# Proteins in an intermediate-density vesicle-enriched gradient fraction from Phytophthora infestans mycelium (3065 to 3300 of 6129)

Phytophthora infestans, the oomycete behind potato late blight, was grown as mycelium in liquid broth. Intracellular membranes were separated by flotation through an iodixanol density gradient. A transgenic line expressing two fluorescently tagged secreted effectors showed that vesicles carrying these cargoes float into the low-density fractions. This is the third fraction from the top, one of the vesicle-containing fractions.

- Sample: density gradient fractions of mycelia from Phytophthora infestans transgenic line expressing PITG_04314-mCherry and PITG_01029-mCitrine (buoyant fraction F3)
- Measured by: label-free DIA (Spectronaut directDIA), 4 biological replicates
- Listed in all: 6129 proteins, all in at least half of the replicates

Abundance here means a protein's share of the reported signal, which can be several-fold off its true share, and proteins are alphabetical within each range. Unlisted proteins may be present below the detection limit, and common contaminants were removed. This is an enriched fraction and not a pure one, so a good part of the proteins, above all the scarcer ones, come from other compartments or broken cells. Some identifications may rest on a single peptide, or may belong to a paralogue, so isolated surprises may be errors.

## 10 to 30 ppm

| gene | accession | protein name |
| --- | --- | --- |
| PITG_00020 | transcript=PITG_00020-t26_1 | conserved hypothetical protein |
| PITG_00052 | transcript=PITG_00052-t26_1 | periodic tryptophan protein 2 |
| PITG_00166 | transcript=PITG_00166-t26_1 | phosphoserine phosphatase |
| PITG_00350 | transcript=PITG_00350-t26_1 | COP9 signalosome complex subunit 1, putative |
| PITG_00352 | transcript=PITG_00352-t26_1 | pyruvate dehydrogenase kinase-like protein |
| PITG_00391 | transcript=PITG_00391-t26_1 | conserved hypothetical protein |
| PITG_00783 | transcript=PITG_00783-t26_1 | peptidyl-prolyl cis-trans isomerase 10 |
| PITG_01125 | transcript=PITG_01125-t26_1 | Drug/Metabolite Transporter (DMT) Superfamily |
| PITG_01146 | transcript=PITG_01146-t26_1 | selenide, water dikinase, putative |
| PITG_01271 | transcript=PITG_01271-t26_1 | protein kinase, putative |
| PITG_01478 | transcript=PITG_01478-t26_1 | conserved hypothetical protein |
| PITG_01559 | transcript=PITG_01559-t26_1 | conserved hypothetical protein |
| PITG_01937 | transcript=PITG_01937-t26_1 | myosin-like protein |
| PITG_02208 | transcript=PITG_02208-t26_1 | conserved hypothetical protein |
| PITG_02229 | transcript=PITG_02229-t26_1 | conserved hypothetical protein |
| PITG_02245 | transcript=PITG_02245-t26_1 | D-2-hydroxyglutarate dehydrogenase, mitochondrial precursor |
| PITG_02290 | transcript=PITG_02290-t26_1 | conserved hypothetical protein |
| PITG_02428 | transcript=PITG_02428-t26_1 | 15-hydroxyprostaglandin dehydrogenase |
| PITG_02593 | transcript=PITG_02593-t26_1 | U3 small nucleolar ribonucleoprotein, putative |
| PITG_02755 | transcript=PITG_02755-t26_1 | structural maintenance of chromosomes protein 5, putative |
| PITG_03157 | transcript=PITG_03157-t26_1 | DEAD/DEAH box RNA helicase, putative |
| PITG_03351 | transcript=PITG_03351-t26_1 | DNA mismatch repair protein Msh6, putative |
| PITG_03902 | transcript=PITG_03902-t26_1 | conserved hypothetical protein |
| PITG_03992 | transcript=PITG_03992-t26_1 | ribulose-phosphate 3-epimerase |
| PITG_04262 | transcript=PITG_04262-t26_1 | cysteine protease family C59, putative |
| PITG_04449 | transcript=PITG_04449-t26_1 | conserved hypothetical protein |
| PITG_05005 | transcript=PITG_05005-t26_1 | conserved hypothetical protein |
| PITG_05009 | transcript=PITG_05009-t26_1 | conserved hypothetical protein |
| PITG_05198 | transcript=PITG_05198-t26_1 | conserved hypothetical protein |
| PITG_05338 | transcript=PITG_05338-t26_1 | protein kinase |
| PITG_05469 | transcript=PITG_05469-t26_1 | conserved hypothetical protein |
| PITG_05497 | transcript=PITG_05497-t26_1 | conserved hypothetical protein |
| PITG_06776 | transcript=PITG_06776-t26_1 | RAC family serine/threonine-protein kinase |
| PITG_06845 | transcript=PITG_06845-t26_1 | riboflavin kinase |
| PITG_06867 | transcript=PITG_06867-t26_1 | conserved hypothetical protein |
| PITG_06868 | transcript=PITG_06868-t26_1 | RNA-binding protein, putative |
| PITG_06950 | transcript=PITG_06950-t26_1 | histone H3.3 |
| PITG_07033 | transcript=PITG_07033-t26_1 | conserved hypothetical protein |
| PITG_07321 | transcript=PITG_07321-t26_1 | conserved hypothetical protein |
| PITG_07700 | transcript=PITG_07700-t26_1 | conserved hypothetical protein |
| PITG_07892 | transcript=PITG_07892-t26_1 | conserved hypothetical protein |
| PITG_08024 | transcript=PITG_08024-t26_1 | conserved hypothetical protein |
| PITG_08367 | transcript=PITG_08367-t26_1 | conserved hypothetical protein |
| PITG_08435 | transcript=PITG_08435-t26_1 | glycoside hydrolase, putative |
| PITG_08687 | transcript=PITG_08687-t26_1 | Mitochondrial Carrier (MC) Family |
| PITG_08800 | transcript=PITG_08800-t26_1 | conserved hypothetical protein |
| PITG_09310 | transcript=PITG_09310-t26_1 | 6-phosphofructo-2-kinase/fructose-2, 6-biphosphatase, putative |
| PITG_09376 | transcript=PITG_09376-t26_1 | conserved hypothetical protein |
| PITG_09405 | transcript=PITG_09405-t26_1 | ribosomal RNA large subunit methyltransferase J, putative |
| PITG_09437 | transcript=PITG_09437-t26_1 | conserved hypothetical protein |
| PITG_09475 | transcript=PITG_09475-t26_1 | conserved hypothetical protein |
| PITG_09635 | transcript=PITG_09635-t26_1 | orotidine 5'-phosphate decarboxylase, putative |
| PITG_09867 | transcript=PITG_09867-t26_1 | calcineurin-like phosphoesterase, putative |
| PITG_10202 | transcript=PITG_10202-t26_1 | hypothetical protein |
| PITG_10901 | transcript=PITG_10901-t26_1 | resistance-Nodulation-Cell Division (RND) superfamily |
| PITG_11012 | transcript=PITG_11012-t26_1 | conserved hypothetical protein |
| PITG_11114 | transcript=PITG_11114-t26_1 | conserved hypothetical protein |
| PITG_11158 | transcript=PITG_11158-t26_1 | pre-mRNA-splicing factor SYF1-like protein |
| PITG_11182 | transcript=PITG_11182-t26_1 | conserved hypothetical protein |
| PITG_11813 | transcript=PITG_11813-t26_1 | conserved hypothetical protein |
| PITG_11862 | transcript=PITG_11862-t26_1 | conserved hypothetical protein |
| PITG_11942 | transcript=PITG_11942-t26_1 | conserved hypothetical protein |
| PITG_12194 | transcript=PITG_12194-t26_1 | biotin-protein ligase, putative |
| PITG_12211 | transcript=PITG_12211-t26_1 | methionine aminopeptidase, putative |
| PITG_12225 | transcript=PITG_12225-t26_1 | nucleolar complex protein 3 |
| PITG_12872 | transcript=PITG_12872-t26_1 | MtN3-like protein |
| PITG_13064 | transcript=PITG_13064-t26_1 | conserved hypothetical protein |
| PITG_13717 | transcript=PITG_13717-t26_1 | transmembrane protein, putative |
| PITG_13853 | transcript=PITG_13853-t26_1 | conserved hypothetical protein |
| PITG_14270 | transcript=PITG_14270-t26_1 | GPI-anchored leucine-rich lipoprotein |
| PITG_14572 | transcript=PITG_14572-t26_1 | conserved hypothetical protein |
| PITG_14590 | transcript=PITG_14590-t26_1 | conserved hypothetical protein |
| PITG_14623 | transcript=PITG_14623-t26_1 | mediator of RNA polymerase II transcription subunit, putative |
| PITG_14707 | transcript=PITG_14707-t26_1 | SNF1-related protein kinase catalytic subunit alpha, putative |
| PITG_15518 | transcript=PITG_15518-t26_1 | conserved hypothetical protein |
| PITG_15696 | transcript=PITG_15696-t26_1 | TFIIH basal transcription factor complex helicase subunit |
| PITG_15781 | transcript=PITG_15781-t26_1 | WD domain-containing protein, putative |
| PITG_15891 | transcript=PITG_15891-t26_1 | palmitoyltransferase, putative |
| PITG_15970 | transcript=PITG_15970-t26_1 | tau-tubulin kinase, putative |
| PITG_16203 | transcript=PITG_16203-t26_1 | purine nucleoside phosphorylase 1 |
| PITG_16430 | transcript=PITG_16430-t26_1 | conserved hypothetical protein |
| PITG_16530 | transcript=PITG_16530-t26_1 | aspartyl-tRNA synthetase, putative |
| PITG_16924 | transcript=PITG_16924-t26_1 | conserved hypothetical protein |
| PITG_17003 | transcript=PITG_17003-t26_1 | choline/ethanolamine kinase, putative |
| PITG_17076 | transcript=PITG_17076-t26_1 | conserved hypothetical protein |
| PITG_17084 | transcript=PITG_17084-t26_1 | DEAD/DEAH box RNA helicase, putative |
| PITG_17153 | transcript=PITG_17153-t26_1 | threonyl-tRNA synthetase |
| PITG_17298 | transcript=PITG_17298-t26_1 | tRNA (cytosine-5-)-methyltransferase, putative |
| PITG_17632 | transcript=PITG_17632-t26_1 | conserved hypothetical protein |
| PITG_17748 | transcript=PITG_17748-t26_1 | leucyl-tRNA synthetase, putative |
| PITG_18008 | transcript=PITG_18008-t26_1 | conserved hypothetical protein |
| PITG_18019 | transcript=PITG_18019-t26_1 | MMS19 nucleotide excision repair protein |
| PITG_18411 | transcript=PITG_18411-t26_1 | conserved hypothetical protein |
| PITG_18959 | transcript=PITG_18959-t26_1 | conserved hypothetical protein |
| PITG_19127 | transcript=PITG_19127-t26_1 | conserved hypothetical protein |
| PITG_19220 | transcript=PITG_19220-t26_1 | conserved hypothetical protein |
| PITG_19411 | transcript=PITG_19411-t26_1 | conserved hypothetical protein |
| PITG_19639 | transcript=PITG_19639-t26_1 | conserved hypothetical protein |
| PITG_19916 | transcript=PITG_19916-t26_1 | conserved hypothetical protein |
| PITG_21049 | transcript=PITG_21049-t26_1 | conserved hypothetical protein |
| PITG_21523 | transcript=PITG_21523-t26_1 | cytochrome P450, putative |
| PITG_21607 | transcript=PITG_21607-t26_1 | serine protease family S10, putative |

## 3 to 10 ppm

| gene name | accession | name |
| --- | --- | --- |
| PITG_00036 | transcript=PITG_00036-t26_1 | U3 small nucleolar RNA-associated protein 6 |
| PITG_00226 | transcript=PITG_00226-t26_1 | kinesin-like protein |
| PITG_00295 | transcript=PITG_00295-t26_1 | conserved hypothetical protein |
| PITG_00308 | transcript=PITG_00308-t26_1 | conserved hypothetical protein |
| PITG_00309 | transcript=PITG_00309-t26_1 | conserved hypothetical protein |
| PITG_00460 | transcript=PITG_00460-t26_1 | phosphatidylinositol-4-phosphate-5-kinase (Pi-PIPKD5) |
| PITG_00530 | transcript=PITG_00530-t26_1 | conserved hypothetical protein |
| PITG_00626 | transcript=PITG_00626-t26_1 | conserved hypothetical protein |
| PITG_00705 | transcript=PITG_00705-t26_1 | conserved hypothetical protein |
| PITG_00943 | transcript=PITG_00943-t26_1 | proline synthetase co-transcribed bacterial protein |
| PITG_00983 | transcript=PITG_00983-t26_1 | UDP-N-acetylglucosamine-peptide N-acetylglucosaminyltransferase 110 kDa subunit, putative |
| PITG_01046 | transcript=PITG_01046-t26_1 | beta-lactamase-like protein |
| PITG_01279 | transcript=PITG_01279-t26_1 | conserved hypothetical protein |
| PITG_01318 | transcript=PITG_01318-t26_1 | peptidyl-prolyl cis-trans isomerase, putative |
| PITG_01366 | transcript=PITG_01366-t26_1 | conserved hypothetical protein |
| PITG_01592 | transcript=PITG_01592-t26_1 | conserved hypothetical protein |
| PITG_01674 | transcript=PITG_01674-t26_1 | conserved hypothetical protein |
| PITG_01741 | transcript=PITG_01741-t26_1 | conserved hypothetical protein |
| PITG_01770 | transcript=PITG_01770-t26_1 | leukocyte receptor cluster member 8 |
| PITG_01809 | transcript=PITG_01809-t26_1 | conserved hypothetical protein |
| PITG_02000 | transcript=PITG_02000-t26_1 | long-chain-fatty-acid-CoA ligase, putative |
| PITG_02045 | transcript=PITG_02045-t26_1 | V-type proton ATPase 16 kDa proteolipid subunit, putative |
| PITG_02048 | transcript=PITG_02048-t26_1 | conserved hypothetical protein |
| PITG_02055 | transcript=PITG_02055-t26_1 | conserved hypothetical protein |
| PITG_02207 | transcript=PITG_02207-t26_1 | conserved hypothetical protein |
| PITG_02343 | transcript=PITG_02343-t26_1 | kinesin-like protein |
| PITG_02449 | transcript=PITG_02449-t26_1 | conserved hypothetical protein |
| PITG_02510 | transcript=PITG_02510-t26_1 | conserved hypothetical protein |
| PITG_02720 | transcript=PITG_02720-t26_1 | conserved hypothetical protein |
| PITG_02735 | transcript=PITG_02735-t26_1 | 2,3-bisphosphoglycerate-dependent phosphoglycerate mutase, putative |
| PITG_02792 | transcript=PITG_02792-t26_1 | conserved hypothetical protein |
| PITG_03084 | transcript=PITG_03084-t26_1 | nuclease C1 |
| PITG_03382 | transcript=PITG_03382-t26_1 | conserved hypothetical protein |
| PITG_03390 | transcript=PITG_03390-t26_1 | WD domain-containing protein, putative |
| PITG_03532 | transcript=PITG_03532-t26_1 | conserved hypothetical protein |
| PITG_03763 | transcript=PITG_03763-t26_1 | pre-mRNA-splicing factor SF2-like protein |
| PITG_03837 | transcript=PITG_03837-t26_1 | metalloprotease family M01, putative |
| PITG_03915 | transcript=PITG_03915-t26_1 | glutamyl-tRNA(Gln) amidotransferase subunit, putative |
| PITG_03938 | transcript=PITG_03938-t26_1 | conserved hypothetical protein |
| PITG_03957 | transcript=PITG_03957-t26_1 | conserved hypothetical protein |
| PITG_04274 | transcript=PITG_04274-t26_1 | sulfatase-like protein |
| PITG_04648 | transcript=PITG_04648-t26_1 | conserved hypothetical protein |
| PITG_04701 | transcript=PITG_04701-t26_1 | cleavage induced conserved hypothetical protein |
| PITG_04704 | transcript=PITG_04704-t26_1 | conserved hypothetical protein |
| PITG_04907 | transcript=PITG_04907-t26_1 | conserved hypothetical protein |
| PITG_05185 | transcript=PITG_05185-t26_1 | conserved hypothetical protein |
| PITG_05408 | transcript=PITG_05408-t26_1 | transmembrane protein, putative |
| PITG_05449 | transcript=PITG_05449-t26_1 | palmitoyltransferase, putative |
| PITG_05508 | transcript=PITG_05508-t26_1 | polycomb protein, putative |
| PITG_05630 | transcript=PITG_05630-t26_1 | U3 small nucleolar ribonucleoprotein protein IMP4 |
| PITG_05649 | transcript=PITG_05649-t26_1 | glutamyl-tRNA synthetase, putative |
| PITG_05683 | transcript=PITG_05683-t26_1 | conserved hypothetical protein |
| PITG_05855 | transcript=PITG_05855-t26_1 | protein kinase, putative |
| PITG_06111 | transcript=PITG_06111-t26_1 | conserved hypothetical protein |
| PITG_06660 | transcript=PITG_06660-t26_1 | peroxisome biogenesis factor, putative |
| PITG_06708 | transcript=PITG_06708-t26_1 | cyclin-dependent kinase, putative |
| PITG_06829 | transcript=PITG_06829-t26_1 | conserved hypothetical protein |
| PITG_06978 | transcript=PITG_06978-t26_1 | metalloprotease family M20D, putative |
| PITG_07039 | transcript=PITG_07039-t26_1 | N(4)-(Beta-N-acetylglucosaminyl)-L-asparaginase, putative |
| PITG_07296 | transcript=PITG_07296-t26_1 | nucleolar protein 10, putative |
| PITG_07354 | transcript=PITG_07354-t26_1 | acylamino-acid-releasing enzyme |
| PITG_07809 | transcript=PITG_07809-t26_1 | casein kinase I, putative |
| PITG_07841 | transcript=PITG_07841-t26_1 | glycyl-tRNA synthetase |
| PITG_07865 | transcript=PITG_07865-t26_1 | autophagy-related protein, putative |
| PITG_07925 | transcript=PITG_07925-t26_1 | exportin-5-like protein |
| PITG_08189 | transcript=PITG_08189-t26_1 | pre-mRNA-splicing factor, Crooked neck-like protein |
| PITG_08230 | transcript=PITG_08230-t26_1 | vacuolar protein sorting-associated protein, putative |
| PITG_08235 | transcript=PITG_08235-t26_1 | conserved hypothetical protein |
| PITG_08237 | transcript=PITG_08237-t26_1 | histone deacetylase, putative |
| PITG_08314 | transcript=PITG_08314-t26_1 | ATP-binding Cassette (ABC) Superfamily |
| PITG_08581 | transcript=PITG_08581-t26_1 | serine racemase, putative |
| PITG_08604 | transcript=PITG_08604-t26_1 | Arsenical Resistance-3 (ACR3) Family |
| PITG_08643 | transcript=PITG_08643-t26_1 | conserved hypothetical protein |
| PITG_08688 | transcript=PITG_08688-t26_1 | conserved hypothetical protein |
| PITG_08880 | transcript=PITG_08880-t26_1 | ADP-ribosylation factor family |
| PITG_09306 | transcript=PITG_09306-t26_1 | conserved hypothetical protein |
| PITG_09447 | transcript=PITG_09447-t26_1 | conserved hypothetical protein |
| PITG_09593 | transcript=PITG_09593-t26_1 | conserved hypothetical protein |
| PITG_09791 | transcript=PITG_09791-t26_1 | seryl-tRNA synthetase |
| PITG_10052 | transcript=PITG_10052-t26_1 | choline/Carnitine O-acyltransferase, putative |
| PITG_10420 | transcript=PITG_10420-t26_1 | conserved hypothetical protein |
| PITG_10482 | transcript=PITG_10482-t26_1 | pre-mRNA-splicing factor 18, putative |
| PITG_10794 | transcript=PITG_10794-t26_1 | conserved oligomeric Golgi complex subunit 6, putative |
| PITG_10861 | transcript=PITG_10861-t26_1 | nuclear transcription factor Y subunit B-3 |
| PITG_10877 | transcript=PITG_10877-t26_1 | peptidyl-prolyl cis-trans isomerase, putative |
| PITG_11013 | transcript=PITG_11013-t26_1 | guanylate kinase |
| PITG_11146 | transcript=PITG_11146-t26_1 | conserved hypothetical protein |
| PITG_11366 | transcript=PITG_11366-t26_1 | F-actin-capping protein subunit beta, putative |
| PITG_11525 | transcript=PITG_11525-t26_1 | serine protease family S10, putative |
| PITG_11720 | transcript=PITG_11720-t26_1 | conserved hypothetical protein |
| PITG_11805 | transcript=PITG_11805-t26_1 | splicing factor, arginine/serine-rich, putative |
| PITG_11964 | transcript=PITG_11964-t26_1 | conserved hypothetical protein |
| PITG_12162 | transcript=PITG_12162-t26_1 | RNA-binding protein, putative |
| PITG_12843 | transcript=PITG_12843-t26_1 | rab proteins geranylgeranyltransferase component A, putative |
| PITG_13151 | transcript=PITG_13151-t26_1 | protein transporter Sec24 |
| PITG_13527 | transcript=PITG_13527-t26_1 | conserved hypothetical protein |
| PITG_13576 | transcript=PITG_13576-t26_1 | ATP-binding Cassette (ABC) Superfamily |
| PITG_13726 | transcript=PITG_13726-t26_1 | Ca2 :Cation Antiporter (CaCA) Family |
| PITG_13845 | transcript=PITG_13845-t26_1 | conserved hypothetical protein |
| PITG_13860 | transcript=PITG_13860-t26_1 | protein kinase, putative |
| PITG_14048 | transcript=PITG_14048-t26_1 | conserved hypothetical protein |
| PITG_14084 | transcript=PITG_14084-t26_1 | catechol O-methyltransferase, putative |
| PITG_14640 | transcript=PITG_14640-t26_1 | conserved hypothetical protein |
| PITG_14729 | transcript=PITG_14729-t26_1 | 30S ribosomal protein S16, putative |
| PITG_14810 | transcript=PITG_14810-t26_1 | conserved hypothetical protein |
| PITG_14988 | transcript=PITG_14988-t26_1 | prefoldin subunit, putative |
| PITG_15216 | transcript=PITG_15216-t26_1 | S-phase kinase-associated protein 1A |
| PITG_15394 | transcript=PITG_15394-t26_1 | serine protease family S33, putative |
| PITG_15564 | transcript=PITG_15564-t26_1 | conserved hypothetical protein |
| PITG_15837 | transcript=PITG_15837-t26_1 | chromodomain protein, putative |
| PITG_15906 | transcript=PITG_15906-t26_1 | DNA repair protein RAD51 |
| PITG_16317 | transcript=PITG_16317-t26_1 | regulator of microtubule dynamics protein, putative |
| PITG_16731 | transcript=PITG_16731-t26_1 | conserved hypothetical protein |
| PITG_16809 | transcript=PITG_16809-t26_1 | conserved hypothetical protein |
| PITG_16953 | transcript=PITG_16953-t26_1 | transglutaminase elicitor, putative |
| PITG_17032 | transcript=PITG_17032-t26_1 | anthranilate phosphoribosyltransferase, putative |
| PITG_17105 | transcript=PITG_17105-t26_1 | conserved hypothetical protein |
| PITG_17328 | transcript=PITG_17328-t26_1 | transmembrane protein, putative |
| PITG_17745 | transcript=PITG_17745-t26_1 | inositol hexakisphosphate and diphosphoinositol-pentakisphosphate kinase, putative |
| PITG_17949 | transcript=PITG_17949-t26_1 | PNS1-like protein |
| PITG_18244 | transcript=PITG_18244-t26_1 | conserved hypothetical protein |
| PITG_18455 | transcript=PITG_18455-t26_1 | conserved hypothetical protein |
| PITG_18461 | transcript=PITG_18461-t26_1 | conserved hypothetical protein |
| PITG_18826 | transcript=PITG_18826-t26_1 | Crinkler (CRN) family protein |
| PITG_19045 | transcript=PITG_19045-t26_1 | conserved hypothetical protein |
| PITG_19157 | transcript=PITG_19157-t26_1 | conserved hypothetical protein |
| PITG_19461 | transcript=PITG_19461-t26_1 | conserved hypothetical protein |
| PITG_19469 | transcript=PITG_19469-t26_1 | conserved hypothetical protein |
| PITG_19771 | transcript=PITG_19771-t26_1 | mitochondrial inner membrane protease subunit 1, putative |
| PITG_20274 | transcript=PITG_20274-t26_1 | conserved hypothetical protein |
| PITG_20593 | transcript=PITG_20593-t26_1 | conserved hypothetical protein |
| PITG_21277 | transcript=PITG_21277-t26_1 | conserved hypothetical protein |
| PITG_21508 | transcript=PITG_21508-t26_1 | conserved hypothetical protein |
| PITG_21524 | transcript=PITG_21524-t26_1 | cytochrome P450, putative |